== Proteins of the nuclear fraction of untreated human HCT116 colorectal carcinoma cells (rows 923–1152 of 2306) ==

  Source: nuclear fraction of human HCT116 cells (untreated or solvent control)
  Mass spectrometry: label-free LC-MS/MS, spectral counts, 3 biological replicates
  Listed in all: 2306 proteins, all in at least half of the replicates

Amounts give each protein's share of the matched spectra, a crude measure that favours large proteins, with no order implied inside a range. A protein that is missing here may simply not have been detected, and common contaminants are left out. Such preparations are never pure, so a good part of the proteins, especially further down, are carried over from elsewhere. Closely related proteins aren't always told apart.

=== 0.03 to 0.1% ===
  BAG2, BAG family molecular chaperone regulator 2 [O95816]
  CAPZA2, F-actin-capping protein subunit alpha-2 [P47755]
  CSDE1, Cold shock domain-containing protein E1 [O75534] [usual location: cytoplasm and stress granule]
  DBNL, Drebrin-like protein [Q9UJU6] [usual location: cytoplasm and cytoskeleton]
  DDX55, ATP-dependent RNA helicase DDX55 [Q8NHQ9] [usual location: nucleus and nucleoplasm]
  FTH1, Ferritin heavy chain [P02794] [usual location: cytoplasm and lysosome]
  HDGFL2, Hepatoma-derived growth factor-related protein 2 [Q7Z4V5] [usual location: nucleus and cytoplasm]
  HUWE1, E3 ubiquitin-protein ligase HUWE1 [Q7Z6Z7] [usual location: cytoplasm and nucleus]
  IMPDH2, Inosine-5'-monophosphate dehydrogenase 2 [P12268] [usual location: cytoplasm and nucleus]
  INTS7, Integrator complex subunit 7 [Q9NVH2] [usual location: nucleus and chromosome]
  NDRG1, Protein NDRG1 [Q92597] [usual location: cytoplasm and cytosol]
  NHP2, H/ACA ribonucleoprotein complex subunit 2 [Q9NX24] [usual location: nucleus and nucleolus]
  NIPBL, Nipped-B-like protein [Q6KC79] [usual location: nucleus and chromosome]
  RPL13, Large ribosomal subunit protein eL13 [P26373] [usual location: cytoplasm]
  RPL36, Large ribosomal subunit protein eL36 [Q9Y3U8] [usual location: cytoplasm and cytosol]
  RPS14, Small ribosomal subunit protein uS11 [P62263] [usual location: cytoplasm and nucleus]
  RRM1, Ribonucleoside-diphosphate reductase large subunit [P23921] [usual location: cytoplasm]
  SLC4A1AP, Kanadaptin [Q9BWU0] [usual location: nucleus and cytoplasm]
  TBL2, Transducin beta-like protein 2 [Q9Y4P3]
  WDR26, WD repeat-containing protein 26 [Q9H7D7] [usual location: cytoplasm and nucleus]
  WDR75, WD repeat-containing protein 75 [Q8IWA0] [usual location: nucleus and nucleolus]

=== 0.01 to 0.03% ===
  ABCD3, ATP-binding cassette sub-family D member 3 [P28288] [usual location: peroxisome]
  ABCE1, ATP-binding cassette sub-family E member 1 [P61221] [usual location: cytoplasm and mitochondrion]
  ABCF2, ATP-binding cassette sub-family F member 2 [Q9UG63]
  ACAT1, Acetyl-CoA acetyltransferase, mitochondrial [P24752] [usual location: mitochondrion]
  ACOT9, Acyl-coenzyme A thioesterase 9, mitochondrial [Q9Y305] [usual location: mitochondrion]
  ACTR2, Actin-related protein 2 [P61160] [usual location: cytoplasm and cytoskeleton]
  ADNP, Activity-dependent neuroprotector homeobox protein [Q9H2P0] [usual location: nucleus and chromosome]
  AHCY, Adenosylhomocysteinase [P23526] [usual location: cytoplasm and melanosome]
  AIFM1, Apoptosis-inducing factor 1, mitochondrial [O95831] [usual location: mitochondrion and cytoplasm]
  AK2, Adenylate kinase 2, mitochondrial [P54819] [usual location: mitochondrion]
  AKAP8, A-kinase anchor protein 8 [O43823] [usual location: nucleus and nucleolus]
  ANAPC1, Anaphase-promoting complex subunit 1 [Q9H1A4]
  ANAPC2, Anaphase-promoting complex subunit 2 [Q9UJX6]
  AP3B1, AP-3 complex subunit beta-1 [O00203] [usual location: cytoplasmic vesicle and clathrin-coated vesicle membrane]
  ARPC4, Actin-related protein 2/3 complex subunit 4 [P59998] [usual location: cytoplasm and cytoskeleton]
  ATAD3B, ATPase family AAA domain-containing protein 3B [Q5T9A4] [usual location: mitochondrion]
  ATF7IP, Activating transcription factor 7-interacting protein 1 [Q6VMQ6] [usual location: nucleus]
  BRD9, Bromodomain-containing protein 9 [Q9H8M2] [usual location: nucleus]
  BSG, Basigin [P35613] [usual location: melanosome and cell membrane]
  BYSL, Bystin [Q13895] [usual location: cytoplasm and nucleus]
  CANX, Calnexin [P27824] [usual location: endoplasmic reticulum and mitochondrion]
  CARS1, Cysteine--tRNA ligase, cytoplasmic [P49589] [usual location: cytoplasm]
  CAV1, Caveolin-1 [Q03135] [usual location: Golgi and cell membrane]
  CBX5, Chromobox protein homolog 5 [P45973] [usual location: nucleus and chromosome]
  CCDC137, Coiled-coil domain-containing protein 137 [Q6PK04] [usual location: chromosome]
  CCDC6, Coiled-coil domain-containing protein 6 [Q16204] [usual location: cytoplasm and cytoskeleton]
  CDC16, Cell division cycle protein 16 homolog [Q13042] [usual location: cytoplasm and cytoskeleton]
  CDCP1, CUB domain-containing protein 1 [Q9H5V8] [usual location: cell membrane and secreted]
  CLIC4, Chloride intracellular channel protein 4 [Q9Y696] [usual location: cytoplasm and cytoskeleton]
  CLINT1, Clathrin interactor 1 [Q14677] [usual location: cytoplasm and perinuclear region]
  CMSS1, Protein CMSS1 [Q9BQ75]
  CNN2, Calponin-2 [Q99439]
  COPS5, COP9 signalosome complex subunit 5 [Q92905] [usual location: cytoplasm and cytosol]
  COPZ1, Coatomer subunit zeta-1 [P61923] [usual location: cytoplasm and Golgi]
  COTL1, Coactosin-like protein [Q14019] [usual location: cytoplasm and cytoskeleton]
  COX4I1, Cytochrome c oxidase subunit 4 isoform 1, mitochondrial [P13073] [usual location: mitochondrion]
  COX5B, Cytochrome c oxidase subunit 5B, mitochondrial [P10606] [usual location: mitochondrion]
  CPOX, Oxygen-dependent coproporphyrinogen-III oxidase, mitochondrial [P36551] [usual location: mitochondrion]
  CPT1A, Carnitine O-palmitoyltransferase 1, liver isoform [P50416] [usual location: mitochondrion]
  CSE1L, Exportin-2 [P55060] [usual location: cytoplasm and nucleus]
  CSNK1A1, Casein kinase I isoform alpha [P48729] [usual location: cytoplasm and cytoskeleton]
  CTBP2, C-terminal-binding protein 2 [P56545] [usual location: nucleus and synapse]
  CTNNB1, Catenin beta-1 [P35222] [usual location: cytoplasm and nucleus]
  CYCS, Cytochrome c [P99999] [usual location: mitochondrion]
  DAZAP1, DAZ-associated protein 1 [Q96EP5] [usual location: cytoplasm and nucleus]
  DBT, Lipoamide acyltransferase component of branched-chain alpha-keto acid dehydrogenase complex, mitochondrial [P11182] [usual location: mitochondrion]
  DDX39A, ATP-dependent RNA helicase DDX39A [O00148] [usual location: nucleus and cytoplasm]
  DHX38, Pre-mRNA-splicing factor ATP-dependent RNA helicase PRP16 [Q92620] [usual location: nucleus]
  DIMT1, Dimethyladenosine transferase [Q9UNQ2] [usual location: nucleus and nucleoplasm]
  DLST, Dihydrolipoyllysine-residue succinyltransferase component of 2-oxoglutarate dehydrogenase complex, mitochondrial [P36957] [usual location: mitochondrion and nucleus]
  DNAJB1, DnaJ homolog subfamily B member 1 [P25685] [usual location: cytoplasm and nucleus]
  DOCK7, Dedicator of cytokinesis protein 7 [Q96N67] [usual location: cell projection and axon]
  DYNLL1, Dynein light chain 1, cytoplasmic [P63167] [usual location: cytoplasm and cytoskeleton]
  EED, Polycomb protein EED [O75530] [usual location: nucleus and chromosome]
  EIF4B, Eukaryotic translation initiation factor 4B [P23588]
  EP400, E1A-binding protein p400 [Q96L91] [usual location: nucleus]
  ERH, Enhancer of rudimentary homolog [P84090] [usual location: nucleus]
  ERLIN1, Erlin-1 [O75477] [usual location: endoplasmic reticulum]
  EXOSC1, Exosome complex component CSL4 [Q9Y3B2] [usual location: nucleus and nucleolus]
  EXOSC5, Exosome complex component RRP46 [Q9NQT4] [usual location: nucleus and nucleolus]
  FDFT1, Squalene synthase [P37268] [usual location: endoplasmic reticulum]
  FKBP3, Peptidyl-prolyl cis-trans isomerase FKBP3 [Q00688] [usual location: nucleus]
  GIGYF2, GRB10-interacting GYF protein 2 [Q6Y7W6]
  GPATCH4, G patch domain-containing protein 4 [Q5T3I0]
  GPATCH8, G patch domain-containing protein 8 [Q9UKJ3]
  GPS1, COP9 signalosome complex subunit 1 [Q13098] [usual location: cytoplasm and nucleus]
  GRWD1, Glutamate-rich WD repeat-containing protein 1 [Q9BQ67] [usual location: nucleus and nucleolus]
  GSTK1, Glutathione S-transferase kappa 1 [Q9Y2Q3] [usual location: peroxisome]
  GTF2F2, General transcription factor IIF subunit 2 [P13984] [usual location: nucleus]
  GTF2H1, General transcription factor IIH subunit 1 [P32780] [usual location: nucleus]
  GTF2H3, General transcription factor IIH subunit 3 [Q13889] [usual location: nucleus]
  H2BC12, Histone H2B type 1-K [O60814] [usual location: nucleus and chromosome]
  HADHB, Trifunctional enzyme subunit beta, mitochondrial [P55084] [usual location: mitochondrion and endoplasmic reticulum]
  HNRNPH3, Heterogeneous nuclear ribonucleoprotein H3 [P31942] [usual location: nucleus]
  HSPE1, 10 kDa heat shock protein, mitochondrial [P61604] [usual location: mitochondrion]
  INTS11, Integrator complex subunit 11 [Q5TA45] [usual location: nucleus and cytoplasm]
  INTS2, Integrator complex subunit 2 [Q9H0H0] [usual location: nucleus and cytoplasm]
  IWS1, Protein IWS1 homolog [Q96ST2] [usual location: nucleus]
  KIF20A, Kinesin-like protein KIF20A [O95235] [usual location: Golgi and cytoplasm]
  KIF2A, Kinesin-like protein KIF2A [O00139] [usual location: cytoplasm and cytoskeleton]
  KIF5B, Kinesin-1 heavy chain [P33176] [usual location: cytoplasm and cytoskeleton]
  KIN, DNA/RNA-binding protein KIN17 [O60870] [usual location: nucleus and cytoplasm]
  KMT2A, Histone-lysine N-methyltransferase 2A [Q03164] [usual location: nucleus]
  KRR1, KRR1 small subunit processome component homolog [Q13601] [usual location: nucleus and nucleolus]
  LARP4B, La-related protein 4B [Q92615] [usual location: cytoplasm and cytosol]
  LAS1L, Ribosomal biogenesis protein LAS1L [Q9Y4W2] [usual location: nucleus and nucleolus]
  LRWD1, Leucine-rich repeat and WD repeat-containing protein 1 [Q9UFC0] [usual location: nucleus and chromosome]
  LTA4H, Leukotriene A-4 hydrolase [P09960] [usual location: cytoplasm]
  MAD2L1, Mitotic spindle assembly checkpoint protein MAD2A [Q13257] [usual location: nucleus and chromosome]
  MAPRE1, Microtubule-associated protein RP/EB family member 1 [Q15691] [usual location: cytoplasm and cytoskeleton]
  MED24, Mediator of RNA polymerase II transcription subunit 24 [O75448] [usual location: nucleus]
  MLEC, Malectin [Q14165] [usual location: endoplasmic reticulum]
  MOV10, Helicase MOV-10 [Q9HCE1] [usual location: cytoplasm and p-body]
  MPHOSPH6, M-phase phosphoprotein 6 [Q99547] [usual location: nucleus and nucleolus]
  MRE11, Double-strand break repair protein MRE11 [P49959] [usual location: nucleus and chromosome]
  MT-CO2, Cytochrome c oxidase subunit 2 [P00403] [usual location: mitochondrion]
  MTHFD2, Bifunctional methylenetetrahydrofolate dehydrogenase/cyclohydrolase, mitochondrial [P13995] [usual location: mitochondrion]
  MTX1, Metaxin-1 [Q13505] [usual location: membrane and mitochondrion]
  NCAPD3, Condensin-2 complex subunit D3 [P42695] [usual location: nucleus]
  NDUFA10, NADH dehydrogenase [ubiquinone] 1 alpha subcomplex subunit 10, mitochondrial [O95299] [usual location: mitochondrion]
  NDUFV1, NADH dehydrogenase [ubiquinone] flavoprotein 1, mitochondrial [P49821] [usual location: mitochondrion]
  NELFE, Negative elongation factor E [P18615] [usual location: nucleus and chromosome]
  NFIC, Nuclear factor 1 C-type [P08651] [usual location: nucleus]
  NFXL1, NF-X1-type zinc finger protein NFXL1 [Q6ZNB6] [usual location: membrane]
  NMD3, 60S ribosomal export protein NMD3 [Q96D46] [usual location: cytoplasm and nucleus]
  NMNAT1, Nicotinamide/nicotinic acid mononucleotide adenylyltransferase 1 [Q9HAN9] [usual location: nucleus]
  NOC4L, Nucleolar complex protein 4 homolog [Q9BVI4] [usual location: nucleus and nucleolus]
  NOP10, H/ACA ribonucleoprotein complex subunit 3 [Q9NPE3] [usual location: nucleus and nucleolus]
  NOP16, Nucleolar protein 16 [Q9Y3C1] [usual location: nucleus and nucleolus]
  NPEPPS, Puromycin-sensitive aminopeptidase [P55786] [usual location: cytoplasm and cytosol]
  NT5E, 5'-nucleotidase [P21589] [usual location: cell membrane]
  NTHL1, Endonuclease III-like protein 1 [P78549] [usual location: nucleus and mitochondrion]
  NUP35, Nucleoporin NUP35 [Q8NFH5] [usual location: nucleus and nuclear pore complex]
  OAS3, 2'-5'-oligoadenylate synthase 3 [Q9Y6K5] [usual location: cytoplasm and nucleus]
  ORC3, Origin recognition complex subunit 3 [Q9UBD5] [usual location: nucleus and chromosome]
  ORC5, Origin recognition complex subunit 5 [O43913] [usual location: nucleus and chromosome]
  PAICS, Bifunctional phosphoribosylaminoimidazole carboxylase/phosphoribosylaminoimidazole succinocarboxamide synthetase [P22234]
  PDIA6, Protein disulfide-isomerase A6 [Q15084] [usual location: endoplasmic reticulum and cell membrane]
  PDLIM1, PDZ and LIM domain protein 1 [O00151] [usual location: cytoplasm and cytoskeleton]
  PDS5B, Sister chromatid cohesion protein PDS5 homolog B [Q9NTI5] [usual location: nucleus]
  PGAM1, Phosphoglycerate mutase 1 [P18669]
  PLIN3, Perilipin-3 [O60664] [usual location: lipid droplet and endosome membrane]
  POLR1D, DNA-directed RNA polymerases I and III subunit RPAC2 [Q9Y2S0]
  POLR2B, DNA-directed RNA polymerase II subunit RPB2 [P30876] [usual location: nucleus]
  POTEF, POTE ankyrin domain family member F [A5A3E0] [usual location: cytoplasm and cell cortex]
  PPIH, Peptidyl-prolyl cis-trans isomerase H [O43447] [usual location: nucleus and cytoplasm]
  PPP1CC, Serine/threonine-protein phosphatase PP1-gamma catalytic subunit [P36873] [usual location: cytoplasm and nucleus]
  PPP1R9B, Neurabin-2 [Q96SB3] [usual location: cytoplasm and cytoskeleton]
  PPP2CB, Serine/threonine-protein phosphatase 2A catalytic subunit beta isoform [P62714] [usual location: cytoplasm and nucleus]
  PPP4C, Serine/threonine-protein phosphatase 4 catalytic subunit [P60510] [usual location: cytoplasm and nucleus]
  PPP4R2, Serine/threonine-protein phosphatase 4 regulatory subunit 2 [Q9NY27] [usual location: cytoplasm and cytoskeleton]
  PRC1, Protein regulator of cytokinesis 1 [O43663] [usual location: nucleus and cytoplasm]
  PRMT5, Protein arginine N-methyltransferase 5 [O14744] [usual location: cytoplasm and nucleus]
  PRPF38A, Pre-mRNA-splicing factor 38A [Q8NAV1] [usual location: nucleus]
  PRRC2A, Protein PRRC2A [P48634] [usual location: cytoplasm and nucleus]
  PSMB4, Proteasome subunit beta type-4 [P28070] [usual location: cytoplasm and nucleus]
  PTGES3, Prostaglandin E synthase 3 [Q15185] [usual location: cytoplasm]
  RAB5C, Ras-related protein Rab-5C [P51148] [usual location: cell membrane and early endosome membrane]
  RAD50, DNA repair protein RAD50 [Q92878] [usual location: nucleus and chromosome]
  RALY, RNA-binding protein Raly [Q9UKM9] [usual location: nucleus]
  RAN, GTP-binding nuclear protein Ran [P62826] [usual location: nucleus and cytoplasm]
  RBM33, RNA-binding protein 33 [Q96EV2] [usual location: nucleus and cytoplasm]
  RBM4, RNA-binding protein 4 [Q9BWF3] [usual location: nucleus and nucleolus]
  RBM7, RNA-binding protein 7 [Q9Y580] [usual location: nucleus and nucleoplasm]
  RBM8A, RNA-binding protein 8A [Q9Y5S9] [usual location: nucleus and cytoplasm]
  RBMX, RNA-binding motif protein, X chromosome [P38159] [usual location: nucleus]
  RCOR1, REST corepressor 1 [Q9UKL0] [usual location: nucleus]
  RIOX2, Ribosomal oxygenase 2 [Q8IUF8] [usual location: nucleus and nucleolus]
  RO60, RNA-binding protein RO60 [P10155] [usual location: cytoplasm]
  RPA3, Replication protein A 14 kDa subunit [P35244] [usual location: nucleus]
  RPF2, Ribosome production factor 2 homolog [Q9H7B2] [usual location: nucleus and nucleolus]
  RPL10, Large ribosomal subunit protein uL16 [P27635] [usual location: cytoplasm]
  RPL18, Large ribosomal subunit protein eL18 [Q07020] [usual location: cytoplasm and cytosol]
  RPL24, Large ribosomal subunit protein eL24 [P83731] [usual location: cytoplasm]
  RPP40, Ribonuclease P protein subunit p40 [O75818] [usual location: nucleus and nucleolus]
  RPS18, Small ribosomal subunit protein uS13 [P62269] [usual location: cytoplasm]
  RRP8, Ribosomal RNA-processing protein 8 [O43159] [usual location: nucleus and nucleolus]
  SEC13, Protein SEC13 homolog [P55735] [usual location: cytoplasmic vesicle and copii-coated vesicle membrane]
  SEC24C, Protein transport protein Sec24C [P53992] [usual location: cytoplasmic vesicle and copii-coated vesicle membrane]
  SENP3, Sentrin-specific protease 3 [Q9H4L4] [usual location: nucleus and nucleolus]
  SEPTIN8, Septin-8 [Q92599] [usual location: cytoplasm and cytoskeleton]
  SERPINH1, Serpin H1 [P50454] [usual location: endoplasmic reticulum]
  SETD1A, Histone-lysine N-methyltransferase SETD1A [O15047] [usual location: nucleus and chromosome]
  SFN, 14-3-3 protein sigma [P31947] [usual location: cytoplasm and nucleus]
  SGPL1, Sphingosine-1-phosphate lyase 1 [O95470] [usual location: endoplasmic reticulum]
  SLC2A1, Solute carrier family 2, facilitated glucose transporter member 1 [P11166] [usual location: cell membrane and melanosome]
  SMARCAD1, SWI/SNF-related matrix-associated actin-dependent regulator of chromatin subfamily A containing DEAD/H box 1 [Q9H4L7] [usual location: nucleus and chromosome]
  SMC2, Structural maintenance of chromosomes protein 2 [O95347] [usual location: nucleus and cytoplasm]
  SMC4, Structural maintenance of chromosomes protein 4 [Q9NTJ3] [usual location: nucleus and cytoplasm]
  SRSF10, Serine/arginine-rich splicing factor 10 [O75494] [usual location: nucleus and cytoplasm]
  SRSF7, Serine/arginine-rich splicing factor 7 [Q16629] [usual location: nucleus and cytoplasm]
  SSR1, Translocon-associated protein subunit alpha [P43307] [usual location: endoplasmic reticulum]
  SUB1, Activated RNA polymerase II transcriptional coactivator p15 [P53999] [usual location: nucleus]
  SUMO1, Small ubiquitin-related modifier 1 [P63165] [usual location: nucleus and cytoplasm]
  TAF2, Transcription initiation factor TFIID subunit 2 [Q6P1X5] [usual location: nucleus]
  TAF5, Transcription initiation factor TFIID subunit 5 [Q15542] [usual location: nucleus]
  TARDBP, TAR DNA-binding protein 43 [Q13148] [usual location: nucleus and cytoplasm]
  TCF20, Transcription factor 20 [Q9UGU0] [usual location: nucleus]
  TCF25, Ribosome quality control complex subunit TCF25 [Q9BQ70] [usual location: nucleus and cytoplasm]
  TERF2IP, Telomeric repeat-binding factor 2-interacting protein 1 [Q9NYB0] [usual location: nucleus and cytoplasm]
  THOC3, THO complex subunit 3 [Q96J01] [usual location: nucleus]
  TJP2, Tight junction protein 2 [Q9UDY2] [usual location: cell junction and adherens junction]
  TOMM70, Mitochondrial import receptor subunit TOM70 [O94826] [usual location: mitochondrion]
  TOX4, TOX high mobility group box family member 4 [O94842] [usual location: nucleus and chromosome]
  TRIOBP, TRIO and F-actin-binding protein [Q9H2D6] [usual location: nucleus and cytoplasm]
  TRMT10C, tRNA methyltransferase 10 homolog C [Q7L0Y3] [usual location: mitochondrion]
  TUBB6, Tubulin beta-6 chain [Q9BUF5] [usual location: cytoplasm and cytoskeleton]
  TXN, Thioredoxin [P10599] [usual location: nucleus and cytoplasm]
  U2AF1, Splicing factor U2AF 35 kDa subunit [Q01081] [usual location: nucleus]
  UBE2N, Ubiquitin-conjugating enzyme E2 N [P61088] [usual location: nucleus and cytoplasm]
  UBQLN4, Ubiquilin-4 [Q9NRR5] [usual location: nucleus and cytoplasm]
  UFL1, E3 UFM1-protein ligase 1 [O94874] [usual location: endoplasmic reticulum and cytoplasm]
  UTP15, U3 small nucleolar RNA-associated protein 15 homolog [Q8TED0] [usual location: nucleus and nucleolus]
  WDR43, WD repeat-containing protein 43 [Q15061] [usual location: nucleus and nucleolus]
  WDR5, WD repeat-containing protein 5 [P61964] [usual location: nucleus]
  WDR89, WD repeat-containing protein 89 [Q96FK6]
  XPO5, Exportin-5 [Q9HAV4] [usual location: nucleus and cytoplasm]
  YWHAB, 14-3-3 protein beta/alpha [P31946] [usual location: cytoplasm and melanosome]
  YWHAG, 14-3-3 protein gamma [P61981] [usual location: cytoplasm and cytosol]
  YWHAH, 14-3-3 protein eta [Q04917]
  YWHAQ, 14-3-3 protein theta [P27348] [usual location: cytoplasm]
  ZBTB7A, Zinc finger and BTB domain-containing protein 7A [O95365] [usual location: nucleus]
  ZC3H11A, Zinc finger CCCH domain-containing protein 11A [O75152] [usual location: nucleus]
  ZC3HAV1, Zinc finger CCCH-type antiviral protein 1 [Q7Z2W4] [usual location: cytoplasm and nucleus]
  ZFC3H1, Zinc finger C3H1 domain-containing protein [O60293] [usual location: nucleus]
  ZNF207, BUB3-interacting and GLEBS motif-containing protein ZNF207 [O43670] [usual location: nucleus and chromosome]
  ZNF326, DBIRD complex subunit ZNF326 [Q5BKZ1] [usual location: nucleus]
  ZNF512, Zinc finger protein 512 [Q96ME7] [usual location: nucleus]
  ZYX, Zyxin [Q15942] [usual location: cytoplasm and cytoskeleton]